# XKR5 – XK-related protein 5, Homo sapiens [Q6UX68]

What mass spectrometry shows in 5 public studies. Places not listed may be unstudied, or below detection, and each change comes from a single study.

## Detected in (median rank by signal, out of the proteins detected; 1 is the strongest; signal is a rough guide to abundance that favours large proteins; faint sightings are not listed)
- chorionic villi — no. 1000 of 1500 (1 study)

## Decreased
- serum starvation (0.01% FBS, 1 day) vs complete medium — proliferative early-passage human IMR90 lung fibroblasts — quantified only in untreated (n=3)

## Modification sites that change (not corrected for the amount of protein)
- S622 phosphorylation (Q6UX68): DYRK1A(WT)-SFB overexpression vs parental — human RPE-1 retinal pigment epithelial cells — 2.6x lower (n=4)
- S622 phosphorylation (Q6UX68): kinase-dead DYRK1A(K188R)-SFB vs wild-type DYRK1A-SFB overexpression — human RPE-1 retinal pigment epithelial cells — 2x higher (n=4)
- S622 phosphorylation (Q6UX68): 4 days vs 0 min of differentiation — human pluripotent stem cells differentiating into cerebral organoids — 1.4x higher (n=4)
- S624 phosphorylation (Q6UX68): 4 days vs 0 min of differentiation — human pluripotent stem cells differentiating into cerebral organoids — 2x higher (n=4)
- S624 phosphorylation (Q6UX68): 8 days vs 0 min of differentiation — human pluripotent stem cells differentiating into cerebral organoids — 1.7x higher (n=4)
- S647 phosphorylation (Q6UX68): 10% serum (10 min) vs untreated — human cardiac myocytes (HCM) in culture — 3.5x lower (n=4)